# Ubiquitin carboxyl-terminal hydrolase 29 (USP29), Homo sapiens

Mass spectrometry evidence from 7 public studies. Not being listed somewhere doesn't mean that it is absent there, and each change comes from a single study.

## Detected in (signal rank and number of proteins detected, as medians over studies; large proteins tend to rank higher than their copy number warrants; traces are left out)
- lung fibroblasts on scaffold | #97 of 390 (1 study)
- pancreatic cancer cells | #1000 of 6300 (1 study)
- pancreatic tumor stroma | #810 of 1900 (1 study)
- JeKo-1 cells | #1600 of 5500 (1 study)
- pancreatic tumor epithelium | #1300 of 3200 (1 study)
- chorionic villi | #990 of 1500 (1 study)
- SKOV3-IP1 cells | #2700 of 6300 (1 study)
- skeletal muscle | #2600 of 5100 (1 study)

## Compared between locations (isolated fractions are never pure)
- stroma vs tumor epithelium [Homo sapiens]: 3× higher (n=15)